Sus scrofa U1 small nuclear ribonucleoprotein C (SNRPC) [ENSSSCP00000001662]

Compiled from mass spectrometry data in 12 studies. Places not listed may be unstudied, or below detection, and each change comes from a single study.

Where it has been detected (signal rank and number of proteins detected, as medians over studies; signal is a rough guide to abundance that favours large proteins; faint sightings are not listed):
• pancreatic ductal organoids  rank 1500 of 8300 (1 study)
• liver  rank 1800 of 5600 (1 study)
• longissimus dorsi muscle  rank 1800 of 5100 (1 study)
• lung  rank 1800 of 4600 (1 study)
• IPEC-J2 cells (Sus scrofa with Salmonella enterica)  rank 1300 of 2100 (1 study)
• airway leukocytes  rank 1400 of 2400 (1 study)
• ileum  rank 1700 of 3300 (1 study)
• pancreas  rank 2600 of 6500 (2 studies, 2200 to 3000)
• peripheral blood mononuclear cells  rank 1800 of 2800 (1 study)
• right ventricle  rank 2700 of 5000 (1 study)
• left atrium  rank 2900 of 5200 (1 study)
• right atrium  rank 2900 of 5200 (1 study)
• granulosa cells  rank 2700 of 4300 (1 study)
• left ventricle  rank 3100 of 5000 (1 study)

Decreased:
• 6 months vs 0 months old, large-body Lijiang pigs, in longissimus dorsi muscle of large-body Lijiang pigs: 2.5× (n=3)
• 6 months vs 0 months old, small-body Lijiang pigs, in longissimus dorsi muscle of small-body Lijiang pigs: 1.7× (n=3)